## SEPT3 – Neuronal-specific septin-3, Homo sapiens [B7Z686]

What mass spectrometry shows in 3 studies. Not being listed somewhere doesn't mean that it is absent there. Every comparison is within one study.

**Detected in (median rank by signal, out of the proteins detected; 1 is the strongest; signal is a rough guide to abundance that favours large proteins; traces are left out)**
- retina	no. 1000 of 2100 (1 study)

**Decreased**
- human Ff-I01 iPSCs differentiated into hepatocyte-like cells in 2D culture | day 4 of differentiation vs day 0 iPSCs | 1.9× (n=2)
- human Ff-I01 iPSCs differentiated into hepatocyte-like cells in 2D culture | day 7 of differentiation vs day 0 iPSCs | 3.8× (n=3)
- human Ff-I01 iPSCs differentiated into hepatocyte-like cells in 2D culture | day 9 of differentiation vs day 0 iPSCs | 3.5× (n=3)
- human Ff-I01 iPSCs differentiated into hepatocyte-like cells in 2D culture | day 11 of differentiation vs day 0 iPSCs | 3.8× (n=3); this study has 3 more such comparisons

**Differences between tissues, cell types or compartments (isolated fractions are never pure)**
- Homo sapiens CD4+ T cells | nucleus vs cytosol, resting cells | 4.5× lower (n=3)
- Homo sapiens CD4+ T cells | membrane/organelle fraction vs cytosol, resting cells | 3.1× lower (n=3)